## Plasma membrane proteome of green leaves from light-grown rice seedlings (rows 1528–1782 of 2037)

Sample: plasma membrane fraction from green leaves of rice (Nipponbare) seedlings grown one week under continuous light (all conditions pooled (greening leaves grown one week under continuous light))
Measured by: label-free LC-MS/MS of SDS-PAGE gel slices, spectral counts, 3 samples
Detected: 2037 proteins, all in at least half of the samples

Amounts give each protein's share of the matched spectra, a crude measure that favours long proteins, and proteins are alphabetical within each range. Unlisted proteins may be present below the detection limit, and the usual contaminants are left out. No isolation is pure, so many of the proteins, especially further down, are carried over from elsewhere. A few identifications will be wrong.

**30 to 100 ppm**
A0A0E0FF06 Protein RER1
A0A0E0FG07 Reticulon-like protein
A0A0E0FIY9 VHS domain-containing protein
A0A0E0FLA2 protein disulfide-isomerase
A0A0E0FS10 Glycine cleavage system P protein
A0A0E0FSC0 STAS domain-containing protein
A0A0E0FU53 Bap31 domain-containing protein
A0A0E0FX03 DUF4005 domain-containing protein
A0A0E0FX25 Uncharacterized protein
A0A0E0FYB6 Uncharacterized protein
A0A0E0FZ82 Ubiquitin-fold modifier 1
A0A0E0FZQ8 TPR_REGION domain-containing protein
A0A0E0G0U9 Large ribosomal subunit protein uL3c
A0A0E0G121 DUF5311 domain-containing protein
A0A0E0G3U4 MFS domain-containing protein
A0A0E0G421 NADH:ubiquinone oxidoreductase intermediate-associated protein 30 domain-containing protein
A0A0E0G4A2 T-complex protein 1 subunit gamma
A0A0E0G8F3 Clp ATPase C-terminal domain-containing protein
A0A0E0GA51 ATP-dependent Clp protease proteolytic subunit
A0A0E0GE84 40S ribosomal protein S30
A0A0E0GHU8 Protein kinase domain-containing protein
A0A0E0GLD0 Armadillo repeat-containing domain-containing protein
A0A0E0GNH0 Proteasome endopeptidase complex
A0A0E0GNL1 RING-type domain-containing protein
A0A0E0GNP4 Protein WEAK CHLOROPLAST MOVEMENT UNDER BLUE LIGHT 1
A0A0E0GQA1 Non-specific serine/threonine protein kinase
A0A0E0GUM1 Trafficking protein particle complex subunit 8
A0A0E0GWR2 Phosphoglycerate kinase
A0A0E0GX68 tRNA-dihydrouridine(47) synthase
A0A0E0H9Z8 GTP diphosphokinase
A0A0E0HA08 arginine--tRNA ligase
A0A0E0HAY1 TPR_REGION domain-containing protein
A0A0E0HBE1 Single-stranded DNA binding protein Ssb-like OB fold domain-containing protein
A0A0E0HD21 CRAL-TRIO domain-containing protein
A0A0E0HE49 Dienelactone hydrolase domain-containing protein
A0A0E0HFU0 Uncharacterized protein
A0A0E0HL11 Uncharacterized protein
A0A0E0HLK6 Serine/threonine-protein phosphatase
A0A0E0HNP0 Uncharacterized protein
A0A0E0HQ38 Thioredoxin reductase
A0A0E0HSS8 Hist_deacetyl domain-containing protein
A0A0E0HUC1 PPM-type phosphatase domain-containing protein
A0A0E0HUJ9 Protein kinase domain-containing protein
A0A0E0HWV2 ML domain-containing protein
A0A0E0HXY8 DUF632 domain-containing protein
A0A0E0I289 MI domain-containing protein
A0A0E0I3K5 Proteasome endopeptidase complex
A0A0E0I693 LEA_2 domain-containing protein
A0A0E0I7N1 RGH1A
A0A0E0IC50 H15 domain-containing protein
A0A0E0IF31 S-acyltransferase
A0A0E0IFG8 ER lumen protein-retaining receptor
A0A0E0IFQ5 Protein-L-isoaspartate O-methyltransferase
A0A0E0IKC8 Aldedh domain-containing protein
A0A0E0IN26 DUF1279 domain-containing protein
A0A0E0ITU3 U-box domain-containing protein
A0A0E0IV34 DUF538 family protein
A0A0E0IXM9 V-type proton ATPase subunit S1/VOA1 transmembrane domain-containing protein
A0A0E0IZ14 Uncharacterized protein
A0A0E0J709 LEA_2 domain-containing protein
A0A0E0J735 Calcineurin B-like protein
A0A0E0J7K4 Thioredoxin domain-containing protein
a1 Plasma membrane ATPase [Q8L6I3]
AKR4 Aldo-keto reductase [B8AYU7]
B0FFN1 HR-like lesion-inducer family protein
B1377B10.21 Calcium load-activated calcium channel [Q6ASU6]
BC1 BRITTLE CULM1 [A1KZI5]
BIP131 Proton pump-interactor BIP131 [Q6ZBF6]
CESA4 Cellulose synthase A catalytic subunit 4 [UDP-forming] [Q5JN63]
CESA5 Probable cellulose synthase A catalytic subunit 5 [UDP-forming] [Q851L8]
CESA6 Probable cellulose synthase A catalytic subunit 6 [UDP-forming] [Q6YVM4]
ERDJ3B DnaJ protein ERDJ3B [B9FHF3]
FAH Fumarylacetoacetase [Q6H7M1]
GRC2 Glutathione reductase, cytosolic [P48642]
H0112G12.4 H0112G12.4 protein [Q01JL6]
H0805A05.14 Serine/threonine protein phosphatase 2A regulatory subunit [Q01IF6]
H0815C01.9 H0815C01.9 protein [Q01J87]
HMG1 HMG1 protein [Q8H6F1]
LOC_Os01g53910.1 Dehydrogenase [A0A0B4U0L7]
LOC_Os03g03430 CBS domain-containing protein, putative, expressed [Q10SE0]
LOC_Os03g20630 14 kDa zinc-binding protein, putative, expressed [Q10M57]
LOC_Os03g46390 Os03g0666500 protein [Q75HA2]
LOC_Os03g52950 Retrotransposon protein, putative, unclassified [Q10D55]
LOC_Os03g63950 Os03g0856500 protein [Q84M68]
LOC_Os10g25320 Initiation factor 2 subunit family protein, expressed [Q7XEY8]
LOC_Os10g33680 EF hand family protein, expressed [Q7XDE0]
LOC_Os11g02610 Os11g0118300 protein [Q2RBB0]
LOC_Os11g16410 Os11g0265400 protein [Q53LS6]
LOC_Os11g29200 Protein transport protein Sec24-like CEF, putative, expressed [Q2R4A0]
LOC_Os11g42420 Nuclear pore complex protein [Q2R0I9]
LOC_Os12g10610 Retrotransposon protein, putative, unclassified [Q2QW46]
LOC_Os12g33080 2-oxoglutarate/malate translocator, chloroplast, putative, expressed [Q2QPW3]
LOC_Os12g37590 Prefoldin subunit 3 [Q2QNJ8]
LOC_Os12g39860 Adenine phosphoribosyltransferase 1, putative, expressed [Q2QMV8]
LTP2-A Non-specific lipid-transfer protein 2 [A2ZAT0]
MDH Malate dehydrogenase [Q7FSL4]
OJ1119_A01.6 Putative 60S ribosomal protein L28 [Q6K705]
OJ1217B09.16 Putative alcohol dehydrogenase [Q8H7N0]
OJ1729_E02.3 HECT-type E3 ubiquitin transferase [Q75L91]
ORUFIa0016A19.3 Putative ACS1 [A0A1V1H008]
Os01g0103600 Probable 3-beta-hydroxysteroid-Delta(8),Delta(7)-isomerase [Q9FTZ2]
Os01g0137250 Os01g0137250 protein [A0A0P0UXN2]
Os01g0166100 Probable staphylococcal-like nuclease CAN1 [Q942N7]
Os01g0265200 Os01g0265200 protein [Q9LD54]
Os01g0363900 Os01g0363900 protein [Q5ZDB2]
Os01g0861700 Os01g0861700 protein [Q0JHI7]
Os01g0889000 Signal recognition particle subunit SRP72 [Q5N842]
Os01g0958700 Os01g0958700 protein [Q5JN47]
Os02g0102900 60 kDa chaperonin beta subunit [Q6ZFJ9]
Os02g0139700 Cycloartenol synthase [Q6Z2X6]
Os02g0162400 Os02g0162400 protein [Q6H7T2]
Os02g0218200 Aminopeptidase M1-A [Q6Z6L4]
Os02g0614600 Os02g0614600 protein [Q6K5X7]
Os02g0662100 Os02g0662100 protein [Q6H6L8]
Os02g0666600 Os02g0666600 protein [Q6ESG7]
Os02g0767700 Os02g0767700 protein [Q6Z302]
Os02g0818000 Os02g0818000 protein [Q0DWE9]
Os02g0827300 Os02g0827300 protein [Q6K7Q7]
Os03g0124200 Os03g0124200 protein [A0A0P0VSD7]
Os04g0545600 Os04g0545600 protein [Q0JBA5]
Os05g0100900 Os05g0100900 protein [B7F963]
Os05g0121000 Os05g0121000 protein [Q60F49]
Os05g0410900 Os05g0410900 protein [Q0DI74]
Os05g0447000 Os05g0447000 protein [Q688J3]
Os06g0139900 Proteasome subunit beta [Q5VPF1]
Os06g0196300 Peroxiredoxin Q, chloroplastic [P0C5D5]
Os06g0607000 Os06g0607000 protein [A0A0P0WYH6]
Os06g0653100 Os06g0653100 protein [Q67WQ6]
Os06g0715500 Os06g0715500 protein [Q5Z9P6]
Os06g0720700 Os06g0720700 protein [Q5Z4G6]
Os06g0731800 Clathrin light chain 2 [Q5Z402]
Os07g0205700 Os07g0205700 protein [Q6ZIY1]
Os07g0436100 Os07g0436100 protein [B7FAI8]
Os07g0502900 Os07g0502900 protein [A0A0P0X6R2]
Os07g0577300 Os07g0577300 protein [Q0D572]
Os08g0154700 Sm-like protein LSM2 [Q0J7Y5]
Os08g0206900 Os08g0206900 protein [Q6ZJ97]
Os08g0276400 Os08g0276400 protein [Q6ZG00]
Os08g0511400 Os08g0511400 protein [Q84YI9]
Os08g0562500 Os08g0562500 protein [Q6YYV8]
Os09g0326900 Os09g0326900 protein [A0A0P0XK49]
Os09g0494200 Os09g0494200 protein [Q0J0L1]
Os09g0505800 Uridine kinase [Q0J0L4]
Os09g0508300 S-acyltransferase [Q0J0H9]
Os09g0557800 Transmembrane 9 superfamily member [Q0IZP5]
Os11g0544600 Os11g0544600 protein [A0A0P0Y3G9]
Os12g0407500 Os12g0407500 protein [A0A0P0Y9G9]
OSIGBa0099L20.4 OSIGBa0099L20.4 protein [Q01K32]
OSIGBa0159I10.10 OSIGBa0159I10.10 protein [Q01IH5]
OsI_00724 Uncharacterized protein [A2WLK9]
OsI_01604 PUA domain-containing protein [B8A752]
OsI_06201 Uncharacterized protein [A2X1X5]
OsI_06659 Vacuolar protein sorting-associated protein 29 [A2X377]
OsI_07188 Importin N-terminal domain-containing protein [B8AHZ2]
OsI_08772 BSD domain-containing protein [A2X959]
OsI_08906 Protein kinase domain-containing protein [B8AIF3]
OsI_09344 Proliferating cell nuclear antigen [A2XAR1]
OsI_10206 Peptidase S59 domain-containing protein [A2XD20]
OsI_10381 Ribosomal_S10 domain-containing protein [B8AQ33]
OsI_11056 CDP-diacylglycerol--glycerol-3-phosphate 3-phosphatidyltransferase [B8ALI7]
OsI_11353 DUF7653 domain-containing protein [B8ANE7]
OsI_11464 Uncharacterized protein [A2XGF5]
OsI_11922 Protein kinase domain-containing protein [A2XHN5]
OsI_12800 Translation initiation factor eIF2B subunit delta [A2XK32]
OsI_13515 Uncharacterized protein [A2XM08]
OsI_14140 DUF641 domain-containing protein [A2XNJ5]
OsI_14218 Uncharacterized protein [B8AMT7]
OsI_14324 AvrRpt-cleavage domain-containing protein [B8ANS8]
OsI_14766 Protein kinase domain-containing protein [A2XQ61]
OsI_15663 Sm domain-containing protein [B8AT78]
OsI_15946 Alkaline/neutral invertase [B8ATZ8]
OsI_18741 Malic enzyme [A2Y154]
OsI_19281 Endo/exonuclease/phosphatase domain-containing protein [B8AW31]
OsI_19382 Guanosine nucleotide diphosphate dissociation inhibitor [A2Y2Z1]
OsI_19548 Uncharacterized protein [B8AX05]
OsI_19801 Uncharacterized protein [A2Y472]
OsI_20952 Uncharacterized protein [A2Y7D4]
OsI_22270 Uncharacterized protein [A2YAZ8]
OsI_22419 Signal recognition particle 9 kDa protein [A6MZW6]
OsI_24392 DYW_deaminase domain-containing protein [B8B274]
OsI_24824 Protein kinase domain-containing protein [A2YHZ8]
OsI_26097 Protein kinase domain-containing protein [A2YLK0]
OsI_27048 Xylulose kinase [A2YP58]
OsI_27894 Tobamovirus multiplication protein 2A [B8BAX1]
OsI_30127 Aminotransferase class V domain-containing protein [B8B9C3]
OsI_31699 Probable purine permease [B8BCN1]
OsI_33051 ATP synthase subunit gamma, mitochondrial [B8BG64]
OsI_33775 Uncharacterized protein [B8BH38]
OsI_34382 phospholipase D [A2Z9I2]
OsI_35189 Exocyst subunit Exo70 family protein [B8BJ75]
OsI_35466 Uncharacterized protein [A2ZCG1]
OsI_36331 Rubredoxin-like domain-containing protein [A2ZEW5]
OsI_37109 non-specific serine/threonine protein kinase [B8BLR3]
OsI_37456 Pyruvate kinase 2, cytosolic [B8BM17]
OsI_37775 Uncharacterized protein [A2ZIX0]
OsI_38660 Uncharacterized protein [B8BME4]
OsI_38703 DUF4149 domain-containing protein [B8BMG8]
OsI_38731 Phosphoinositide phospholipase C [A2ZLN5]
OsI_39239 Protein kinase domain-containing protein [A2ZN24]
OsI_39240 Protein kinase domain-containing protein [B8BN59]
OSJNBa0013J21.21 Putative GTP-BINDING PROTEIN YPTV3 [Q948D2]
OSJNBa0027P10.3 Putative peptide methionine sulfoxide reductase [Q9AY51]
OSJNBa0082M15.7 Os10g0548000 protein [Q94LU0]
OSJNBb0027B08.16 Os03g0830500 protein [Q850Y9]
OSJNBb0065C04.34 Uncharacterized protein [Q653Z9]
OsJ_02285 Uncharacterized protein [A2ZUJ9]
OsJ_02315 UDENN domain-containing protein [B9EXN7]
OsJ_02672 Beta-adaptin-like protein [B9EY56]
OsJ_03208 SurE domain-containing protein [A2ZX36]
OsJ_03881 Protein kinase domain-containing protein [B9ETW6]
OsJ_04839 Uncharacterized protein [B9EWK2]
OsJ_04864 Thioredoxin domain-containing protein [B9EWL5]
OsJ_08055 Methyltransf_11 domain-containing protein [A3AAG5]
OsJ_09153 Uncharacterized protein [B9FAF1]
OsJ_09899 RNA helicase [B9F662]
OsJ_16441 Uncharacterized protein [A3AY48]
OsJ_16963 Lectin_legB domain-containing protein [B9FM91]
OsJ_17937 Lactoylglutathione lyase [B9FNQ3]
OsJ_18176 RanBD1 domain-containing protein [B9FH80]
OsJ_19692 BED-type domain-containing protein [B9FLT3]
OsJ_22657 t-SNARE coiled-coil homology domain-containing protein [B9FQW5]
OsJ_24645 RF_PROK_I domain-containing protein [B9FXS4]
OsJ_25172 Abhydrolase_4 domain-containing protein [B9FUA6]
OsJ_25516 Potassium transporter [B9FUS8]
OsJ_25934 Uncharacterized protein [B9FYX5]
OsJ_27038 Phosphatidic acid phosphatase type 2/haloperoxidase domain-containing protein [B9G0I9]
OsJ_27302 Uncharacterized protein [Q6Z557]
OsJ_29909 Uncharacterized protein [B9G4E9]
OsJ_30024 HotDog ACOT-type domain-containing protein [A3C0N9]
OsJ_31773 Splicing factor 3B subunit 4 [B9G629]
OsJ_32307 C2 NT-type domain-containing protein [A3C6X2]
OsJ_33034 LEA_2 domain-containing protein [B9G9H4]
OsJ_33565 Uncharacterized protein [B9GA82]
OsJ_34867 X8 domain-containing protein [B9G8W3]
OsJ_37006 Nodulin-like domain-containing protein [A3CJT6]
P0021G06.129 Os07g0250900 protein [Q8GRV7]
P0402A09.1 Os01g0100500 protein [Q93VG6]
P0425F02.33 Putative glycine-rich protein [Q5VS40]
P0460C04.27-1 Os01g0833800 protein [Q5QLD5]
P0528E04.36-1 Chaperonin [Q69Y99]
P0582D05.112 Cold shock domain protein 2 [Q84UR8]
P0692C11.36-1 Os01g0707300 protein [Q8S0N4]
P0696F12.10 Putative serine/threonine-specific protein kinase [Q6YVV6]
petD Cytochrome b6-f complex subunit 4 [J7F158]
PFK ATP-dependent 6-phosphofructokinase [A0A0E0FSV6]
PFP-ALPHA Pyrophosphate--fructose 6-phosphate 1-phosphotransferase subunit alpha [Q6ZFT9]
Pid2 Receptor-like serine/threonine-protein kinase [D7F606]
PLP2 Patatin-like protein 2 [A2YW91]
PP2A3 Serine/threonine-protein phosphatase PP2A-3 catalytic subunit [Q0E2S4]
prx16 Peroxidase [Q9AS12]
psbH Photosystem II reaction center protein H [P0C420]
PUT1 Polyamine transporter PUT1 [A2X8M8]
q3037.15 Peroxidase [Q9ST82]
Vam3 Syntaxin related protein [Q5S1U0]
YCHF1 Obg-like ATPase 1 [Q6Z1J6]